## NRP1 Neuropilin, Macaca mulatta

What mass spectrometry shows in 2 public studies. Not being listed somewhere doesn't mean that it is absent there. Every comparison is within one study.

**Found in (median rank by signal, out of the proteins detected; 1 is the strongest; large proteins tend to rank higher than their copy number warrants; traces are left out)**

- spleen [rank 1500 of 6400 (1 study)]
- lung [rank 2400 of 6200 (1 study)]
- uterus [rank 2200 of 4800 (1 study)]
- aortic arch [rank 2900 of 4800 (1 study)]
- thyroid gland [rank 3100 of 5000 (1 study)]
- pituitary gland [rank 3800 of 7200 (1 study)]
- fallopian tube [rank 3700 of 6400 (1 study)]
- adrenal gland [rank 4100 of 7100 (1 study)]
- hippocampus [rank 3700 of 5800 (1 study)]
- cecum [rank 4000 of 6500 (1 study)]
- duodenum [rank 4000 of 5900 (1 study)]
- thymus [rank 4600 of 6800 (1 study)]

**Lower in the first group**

- albumin-depleted amniotic fluid from pregnant rhesus macaques | gestation day 135 vs day 85 | 1.3× (n=7)